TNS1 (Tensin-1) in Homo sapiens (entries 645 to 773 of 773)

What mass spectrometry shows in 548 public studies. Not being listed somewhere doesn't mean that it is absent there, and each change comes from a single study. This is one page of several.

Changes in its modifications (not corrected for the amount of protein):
S1485 phosphorylation (Q9HBL0): human RPE-1 retinal pigment epithelial cells; kinase-dead DYRK1A(K188R)-SFB vs wild-type DYRK1A-SFB overexpression: 2.6x lower (n=4)
S1497 phosphorylation (Q9HBL0): human 59M ovarian cancer cells; CT45 siRNA vs control siRNA, untreated: 1.7x higher (n=4)
S1497 phosphorylation (Q9HBL0): human skin-derived mast cells cultured from skin; SCF (8 min) vs untreated: quantified only in SCF 8 min (n=3)
S1497 phosphorylation (Q9HBL0): human skin-derived mast cells cultured from skin; SCF (30 min) vs untreated: quantified only in SCF 30 min (n=3)
S1497 phosphorylation (Q9HBL0): human skin-derived mast cells cultured from foreskin tissue; SCF (8 min) vs untreated: quantified only in SCF 8 min (n=3)
S1497 phosphorylation (Q9HBL0): human skin-derived mast cells cultured from foreskin tissue; SCF (30 min) vs untreated: quantified only in SCF 30 min (n=3)
S1504 phosphorylation (Q9HBL0): human BT-474 cells; 10% serum (10 min) vs untreated: 2.8x lower (n=4)
S1504 phosphorylation (Q9HBL0): human ML-1 cells; 10% serum (10 min) vs untreated: 3.2x lower (n=4)
S1504 phosphorylation (Q9HBL0): human RPE1 epithelial cells; DYRK1B-SFB overexpression (doxycycline, 36 h) vs DYRK1B control line: 2.5x higher (n=2)
S1504 phosphorylation (Q9HBL0): differentiated human SGBS adipocytes at day 12; 2 µM rosiglitazone vs solvent control: 3.2x lower (n=4)
S1516 phosphorylation (Q9HBL0): differentiated human SGBS adipocytes at day 12; 2 µM rosiglitazone vs solvent control: 3x higher (n=4)
S1517 phosphorylation (Q9HBL0): human cardiac myocytes (HCM) in culture; 10% serum (10 min) vs untreated: 2x higher (n=4)
S1517 phosphorylation (Q9HBL0): human foreskin fibroblast HFF-1 cells; monkeypox virus infection (24 h) vs mock: quantified only in mock 24 h (n=5)
S1517 phosphorylation (Q9HBL0): differentiated human SGBS adipocytes at day 12; 2 µM rosiglitazone vs solvent control: 2.4x higher (n=4)
S1521 and/or S1525 and/or S1527 phosphorylation (Q9HBL0): differentiated human SGBS adipocytes at day 12; 2 µM rosiglitazone vs solvent control: 3.1x higher (n=4)
S1525 phosphorylation (Q9HBL0): human foreskin fibroblast HFF-1 cells; monkeypox virus infection (24 h) vs mock: 3.9x lower (n=5)
S1527 phosphorylation (Q9HBL0): human cardiac myocytes (HCM) in culture; 10% serum (10 min) vs untreated: 1.6x higher (n=4)
S1550 phosphorylation (Q9HBL0): human RPE1 epithelial cells; DYRK1B-SFB overexpression (doxycycline, 36 h) vs DYRK1B control line: 1.4x higher (n=2)
S1550 phosphorylation (Q9HBL0): differentiated human SGBS adipocytes at day 12; 2 µM rosiglitazone vs solvent control: quantified only in rosiglitazone (n=4)
S1550 phosphorylation (Q9HBL0): differentiated human SGBS adipocytes at day 12 vs human SGBS preadipocytes; differentiated adipocytes (solvent) vs preadipocytes: quantified only in preadipocytes (n=4)
S1596 phosphorylation (Q9HBL0): human MCF7 breast cancer cells; tamoxifen-resistant (TAMR) vs parental, both serum-starved and unstimulated: 9.5x higher (n=3)
S463 phosphorylation (Q9HBL0): human RPE1 epithelial cells; DYRK1B-SFB overexpression (doxycycline, 36 h) vs DYRK1B control line: 2.3x higher (n=2)
S463 phosphorylation (Q9HBL0): differentiated human SGBS adipocytes at day 12; 2 µM rosiglitazone vs solvent control: 1.8x higher (n=4)
S499 phosphorylation (Q9HBL0): human cardiac myocytes (HCM) in culture; 10% serum (10 min) vs untreated: 35x higher (n=4)
S499 phosphorylation (Q9HBL0): left ventricle myocardium of adult humans; advanced heart failure vs non-failing control: 1.6x lower (n=8)
S499 and/or S503 phosphorylation (Q9HBL0): differentiated human SGBS adipocytes at day 12; 2 µM rosiglitazone vs solvent control: 4.1x lower (n=4)
S503 phosphorylation (Q9HBL0): human HepG2 cells; 10% serum (10 min) vs untreated: 93x higher (n=4)
S529 phosphorylation (Q9HBL0): human cardiac myocytes (HCM) in culture; 10% serum (10 min) vs untreated: 37x higher (n=4)
S558 phosphorylation (Q9HBL0): human BT-474 cells; 10% serum (10 min) vs untreated: 1.9x higher (n=4)
S558 phosphorylation (Q9HBL0): human cardiac myocytes (HCM) in culture; 10% serum (10 min) vs untreated: 2.9x higher (n=4)
S558 phosphorylation (Q9HBL0): human RPE1 epithelial cells; DYRK1B-SFB overexpression (doxycycline, 36 h) vs DYRK1B control line: 1.4x lower (n=2)
S558 phosphorylation (Q9HBL0): human skin-derived mast cells cultured from skin; SCF (8 min) vs untreated: quantified only in SCF 8 min (n=3)
S558 phosphorylation (Q9HBL0): human skin-derived mast cells cultured from skin; SCF (30 min) vs untreated: quantified only in SCF 30 min (n=3)
S558 phosphorylation (Q9HBL0): human skin-derived mast cells cultured from foreskin tissue; SCF (8 min) vs untreated: quantified only in SCF 8 min (n=3)
S558 phosphorylation (Q9HBL0): human skin-derived mast cells cultured from foreskin tissue; SCF (30 min) vs untreated: quantified only in SCF 30 min (n=3)
S570 phosphorylation (Q9HBL0): human BT-474 cells; 10% serum (10 min) vs untreated: 3.9x lower (n=4)
S570 phosphorylation (Q9HBL0): human cardiac myocytes (HCM) in culture; 10% serum (10 min) vs untreated: 1.8x higher (n=4)
S570 phosphorylation (Q9HBL0): human ML-1 cells; 10% serum (10 min) vs untreated: 4.4x higher (n=4)
S619 phosphorylation (Q9HBL0): washed blood platelets from healthy adult volunteers; CRP-XL (10 µg/ml, 5 min) vs resting: 1.8x higher (n=5)
S706 phosphorylation (Q9HBL0): differentiated human SGBS adipocytes at day 12; 2 µM rosiglitazone vs solvent control: 1.8x lower (n=4)
S706 phosphorylation (Q9HBL0): differentiated human SGBS adipocytes at day 12 vs human SGBS preadipocytes; differentiated adipocytes (solvent) vs preadipocytes: 2.7x lower (n=4)
S746 phosphorylation (Q9HBL0): human BT-474 cells; 10% serum (10 min) vs untreated: 5.7x lower (n=4)
S746 phosphorylation (Q9HBL0): human OVCAR5 ovarian cancer cells; cisplatin for 24 h vs untreated, V5 control cells: 1.9x lower (n=4)
S746 phosphorylation (Q9HBL0): human OVCAR5 ovarian cancer cells; cisplatin for 24 h vs untreated, V5-CT45 cells: 2.4x lower (n=4)
S746 phosphorylation (Q9HBL0): human RPE1 epithelial cells; DYRK1B-SFB overexpression (doxycycline, 36 h) vs DYRK1B control line: 1.5x higher (n=2)
S746 phosphorylation (Q9HBL0): human RPE-1 retinal pigment epithelial cells; kinase-dead DYRK1A(K188R)-SFB vs wild-type DYRK1A-SFB overexpression: 1.5x lower (n=4)
S746 phosphorylation (Q9HBL0): human skin-derived mast cells cultured from skin; SCF (8 min) vs untreated: quantified only in SCF 8 min (n=3)
S806 phosphorylation (Q9HBL0): human cardiac myocytes (HCM) in culture; 10% serum (10 min) vs untreated: 1.5x lower (n=4)
S806 phosphorylation (Q9HBL0): left ventricle myocardium of adult humans; advanced heart failure vs non-failing control: 2x higher (n=8)
S806 phosphorylation (Q9HBL0): human foreskin fibroblast HFF-1 cells; monkeypox virus infection (12 h) vs mock: 2.7x lower (n=5)
S806 phosphorylation (Q9HBL0): human foreskin fibroblast HFF-1 cells; monkeypox virus infection (24 h) vs mock: 4.4x lower (n=5)
S817 phosphorylation (Q9HBL0): left ventricle myocardium of adult humans; advanced heart failure vs non-failing control: 2.1x higher (n=8)
S826 phosphorylation (Q9HBL0): human pancreatic islets from an organ donor; semaglutide (100 nM) vs buffer with 10 mM glucose: 3.3x lower (n=4)
S833 phosphorylation (Q9HBL0): differentiated human SGBS adipocytes at day 12 vs human SGBS preadipocytes; differentiated adipocytes (solvent) vs preadipocytes: 2.7x lower (n=4)
S858 phosphorylation (Q9HBL0): human cardiac myocytes (HCM) in culture; 10% serum (10 min) vs untreated: 1.9x higher (n=4)
S858 phosphorylation (Q9HBL0): left ventricle myocardium of adult humans; advanced heart failure vs non-failing control: 2x higher (n=8)
S858 phosphorylation (Q9HBL0): human RPE1 epithelial cells; DYRK1B-SFB overexpression (doxycycline, 36 h) vs DYRK1B control line: 4.3x higher (n=2)
S867 phosphorylation (Q9HBL0): human RPE1 epithelial cells; DYRK1B-SFB overexpression (doxycycline, 36 h) vs DYRK1B control line: 1.9x higher (n=2)
S881 phosphorylation (Q9HBL0): human RPE1 epithelial cells; DYRK1B-SFB overexpression (doxycycline, 36 h) vs DYRK1B control line: 1.3x lower (n=2)
S881 phosphorylation (Q9HBL0): human RPE-1 retinal pigment epithelial cells; DYRK1A(WT)-SFB overexpression vs parental: 1.5x higher (n=4)
S881 phosphorylation (Q9HBL0): human RPE-1 retinal pigment epithelial cells; kinase-dead DYRK1A(K188R)-SFB vs wild-type DYRK1A-SFB overexpression: 1.6x lower (n=4)
S881 phosphorylation (Q9HBL0): differentiated human SGBS adipocytes at day 12 vs human SGBS preadipocytes; differentiated adipocytes (solvent) vs preadipocytes: 20x lower (n=4)
S889 phosphorylation (Q9HBL0): human skin-derived mast cells cultured from skin; SCF (30 min) vs untreated: 2.5x lower (n=3)
S889 phosphorylation (Q9HBL0): human skin-derived mast cells cultured from foreskin tissue; SCF (30 min) vs untreated: 2.5x lower (n=3)
S908 phosphorylation (Q9HBL0): human ML-1 cells; 10% serum (10 min) vs untreated: 19x higher (n=4)
S908 phosphorylation (Q9HBL0): differentiated human SGBS adipocytes at day 12; 2 µM rosiglitazone vs solvent control: 1.6x lower (n=4)
S908 phosphorylation (Q9HBL0): differentiated human SGBS adipocytes at day 12 vs human SGBS preadipocytes; differentiated adipocytes (solvent) vs preadipocytes: 2.1x lower (n=4)
S917 phosphorylation (Q9HBL0): differentiated human SGBS adipocytes at day 12; 2 µM rosiglitazone vs solvent control: 2.1x lower (n=4)
S919 phosphorylation (Q9HBL0): human cardiac myocytes (HCM) in culture; 10% serum (10 min) vs untreated: 1.8x lower (n=4)
S963 phosphorylation (Q9HBL0): washed blood platelets from healthy adult volunteers; CRP-XL (10 µg/ml, 5 min) vs resting: 2x higher (n=5)
S974 phosphorylation (Q9HBL0): human BT-474 cells; 10% serum (10 min) vs untreated: 4.1x higher (n=4)
S974 phosphorylation (Q9HBL0): human cardiac myocytes (HCM) in culture; 10% serum (10 min) vs untreated: 4.3x higher (n=4)
S974 phosphorylation (Q9HBL0): human ML-1 cells; 10% serum (10 min) vs untreated: 6.8x higher (n=4)
S974 phosphorylation (Q9HBL0): human skin-derived mast cells cultured from skin; SCF (8 min) vs untreated: 27x higher (n=3)
S974 phosphorylation (Q9HBL0): human skin-derived mast cells cultured from foreskin tissue; SCF (8 min) vs untreated: 27x higher (n=3)
S983 phosphorylation (Q9HBL0): human cardiac myocytes (HCM) in culture; 10% serum (10 min) vs untreated: 540x lower (n=4)
S983 phosphorylation (Q9HBL0): differentiated human SGBS adipocytes at day 12 vs human SGBS preadipocytes; differentiated adipocytes (solvent) vs preadipocytes: 1.7x higher (n=4)
T1209 phosphorylation (Q9HBL0): human BT-474 cells; 10% serum (10 min) vs untreated: 15x higher (n=4)
T1209 phosphorylation (Q9HBL0): human RPE1 epithelial cells; DYRK1B-SFB overexpression (doxycycline, 36 h) vs DYRK1B control line: 1.4x higher (n=2)
T1209 phosphorylation (Q9HBL0): human skin-derived mast cells cultured from skin; SCF (8 min) vs untreated: quantified only in SCF 8 min (n=3)
T1209 phosphorylation (Q9HBL0): human skin-derived mast cells cultured from skin; SCF (30 min) vs untreated: quantified only in SCF 30 min (n=3)
T1209 phosphorylation (Q9HBL0): human skin-derived mast cells cultured from foreskin tissue; SCF (8 min) vs untreated: quantified only in SCF 8 min (n=3)
T1209 phosphorylation (Q9HBL0): human skin-derived mast cells cultured from foreskin tissue; SCF (30 min) vs untreated: quantified only in SCF 30 min (n=3)
T1209 and/or T1211 phosphorylation (Q9HBL0): differentiated human SGBS adipocytes at day 12; 2 µM rosiglitazone vs solvent control: 1.9x higher (n=4)
T1243 phosphorylation (Q9HBL0): differentiated human SGBS adipocytes at day 12; 2 µM rosiglitazone vs solvent control: 2.4x lower (n=4)
T1277 phosphorylation (Q9HBL0): human cardiac myocytes (HCM) in culture; 10% serum (10 min) vs untreated: 6.7x lower (n=4)
T1277 phosphorylation (Q9HBL0): human HCT116 cells; Salmonella infection (30 min) vs uninfected: 1.8x lower (n=3)
T1277 phosphorylation (Q9HBL0): human foreskin fibroblast HFF-1 cells; monkeypox virus infection (24 h) vs mock: 2x lower (n=5)
T1277 phosphorylation (Q9HBL0): human ML-1 cells; 10% serum (10 min) vs untreated: 5.7x lower (n=4)
T1370 phosphorylation (Q9HBL0): human 59M ovarian cancer cells; CT45 siRNA vs control siRNA, carboplatin: 2.2x higher (n=4)
T1370 phosphorylation (Q9HBL0): human foreskin fibroblast HFF-1 cells; monkeypox virus infection (12 h) vs mock: 1.8x lower (n=5)
T1370 phosphorylation (Q9HBL0): human OVCAR5 ovarian cancer cells; cisplatin for 24 h vs untreated, V5-CT45 cells: 3.1x higher (n=4)
T1432 phosphorylation (Q9HBL0): human RPE1 epithelial cells; DYRK1B-SFB overexpression (doxycycline, 36 h) vs DYRK1B control line: 1.6x lower (n=2)
T1432 phosphorylation (Q9HBL0): human RPE-1 retinal pigment epithelial cells; DYRK1A(WT)-SFB overexpression vs parental: 1.5x higher (n=4)
T1432 phosphorylation (Q9HBL0): human RPE-1 retinal pigment epithelial cells; kinase-dead DYRK1A(K188R)-SFB vs wild-type DYRK1A-SFB overexpression: 2x lower (n=4)
T1432 phosphorylation (Q9HBL0): differentiated human SGBS adipocytes at day 12; 2 µM rosiglitazone vs solvent control: 2.2x lower (n=4)
T1432 phosphorylation (Q9HBL0): differentiated human SGBS adipocytes at day 12 vs human SGBS preadipocytes; differentiated adipocytes (solvent) vs preadipocytes: 2x higher (n=4)
T1487 phosphorylation (Q9HBL0): human RPE-1 retinal pigment epithelial cells; kinase-dead DYRK1A(K188R)-SFB vs wild-type DYRK1A-SFB overexpression: 2.1x lower (n=4)
T1510 phosphorylation (Q9HBL0): human cardiac myocytes (HCM) in culture; 10% serum (10 min) vs untreated: 2.1x lower (n=4)
T1624 phosphorylation (Q9HBL0): human HepG2 cells; 10% serum (10 min) vs untreated: 14x higher (n=4)
T700 and/or S708 phosphorylation (Q9HBL0): differentiated human SGBS adipocytes at day 12; 2 µM rosiglitazone vs solvent control: 1.6x lower (n=4)
T700 and/or S708 phosphorylation (Q9HBL0): differentiated human SGBS adipocytes at day 12 vs human SGBS preadipocytes; differentiated adipocytes (solvent) vs preadipocytes: 2.9x lower (n=4)
T813 phosphorylation (Q9HBL0): human foreskin fibroblast HFF-1 cells; monkeypox virus infection (12 h) vs mock: 2.7x lower (n=5)
T813 phosphorylation (Q9HBL0): human foreskin fibroblast HFF-1 cells; monkeypox virus infection (24 h) vs mock: 4x lower (n=5)
T900 phosphorylation (Q9HBL0): human cardiac myocytes (HCM) in culture; 10% serum (10 min) vs untreated: 1.7x lower (n=4)
T900 phosphorylation (Q9HBL0): differentiated human SGBS adipocytes at day 12; 2 µM rosiglitazone vs solvent control: 4.3x lower (n=4)
T900 phosphorylation (Q9HBL0): differentiated human SGBS adipocytes at day 12 vs human SGBS preadipocytes; differentiated adipocytes (solvent) vs preadipocytes: 2.3x higher (n=4)
T985 phosphorylation (Q9HBL0): human cardiac myocytes (HCM) in culture; 10% serum (10 min) vs untreated: 1.6x higher (n=4)
T985 phosphorylation (Q9HBL0): human retinal pigment epithelial cells; USP7 inhibitor (2 h) vs untreated: 2x higher (n=3)
T985 phosphorylation (Q9HBL0): human retinal pigment epithelial cells; USP7 inhibitor (4 h) vs untreated: 1.8x higher (n=2)
T985 phosphorylation (Q9HBL0): human retinal pigment epithelial cells; okadaic acid vs untreated: 1.7x higher (n=3)
T985 phosphorylation (Q9HBL0): human RPE-1 retinal pigment epithelial cells; DYRK1A(WT)-SFB overexpression vs parental: 1.7x higher (n=4)
T985 phosphorylation (Q9HBL0): human RPE-1 retinal pigment epithelial cells; kinase-dead DYRK1A(K188R)-SFB vs wild-type DYRK1A-SFB overexpression: 2x lower (n=4)
Y1028 phosphorylation (Q9HBL0): human RPE-1 retinal pigment epithelial cells; DYRK1A(WT)-SFB overexpression vs parental: 2x higher (n=4)
Y1028 phosphorylation (Q9HBL0): human RPE-1 retinal pigment epithelial cells; kinase-dead DYRK1A(K188R)-SFB vs wild-type DYRK1A-SFB overexpression: 2.2x lower (n=4)
Y1235 phosphorylation (Q9HBL0): human ML-1 cells; 10% serum (10 min) vs untreated: 8.7x lower (n=4)
Y1358 phosphorylation (Q9HBL0): human cardiac myocytes (HCM) in culture; 10% serum (10 min) vs untreated: 1.5x higher (n=4)
Y1427 phosphorylation (Q9HBL0): differentiated human SGBS adipocytes at day 12; 2 µM rosiglitazone vs solvent control: 3.2x lower (n=4)
Y1427 phosphorylation (Q9HBL0): differentiated human SGBS adipocytes at day 12 vs human SGBS preadipocytes; differentiated adipocytes (solvent) vs preadipocytes: 3.3x higher (n=4)
Y1430 phosphorylation (Q9HBL0): human OVCAR-8 ovarian cancer cells; brigatinib (2.5 µM, 24 h) vs untreated: 2.1x lower (n=3)
Y1449 phosphorylation (Q9HBL0): human cardiac myocytes (HCM) in culture; 10% serum (10 min) vs untreated: 1.9x lower (n=4)
Y1449 phosphorylation (Q9HBL0): human ML-1 cells; 10% serum (10 min) vs untreated: 1.7x lower (n=4)
Y491 phosphorylation (Q9HBL0): human skin-derived mast cells cultured from skin; SCF (8 min) vs untreated: 4.9x higher (n=3)
Y491 phosphorylation (Q9HBL0): human skin-derived mast cells cultured from skin; SCF (30 min) vs untreated: 3.4x higher (n=3)
Y491 phosphorylation (Q9HBL0): human skin-derived mast cells cultured from foreskin tissue; SCF (8 min) vs untreated: 4.9x higher (n=3)
Y491 phosphorylation (Q9HBL0): human skin-derived mast cells cultured from foreskin tissue; SCF (30 min) vs untreated: 3.4x higher (n=3)
Y734 phosphorylation (Q9HBL0): human cardiac myocytes (HCM) in culture; 10% serum (10 min) vs untreated: 2.1x higher (n=4)
Y891 phosphorylation (Q9HBL0): human ML-1 cells; 10% serum (10 min) vs untreated: 27x higher (n=4)
Y921 phosphorylation (Q9HBL0): human RPE1 epithelial cells; DYRK1B-SFB overexpression (doxycycline, 36 h) vs DYRK1B control line: 4.5x higher (n=2)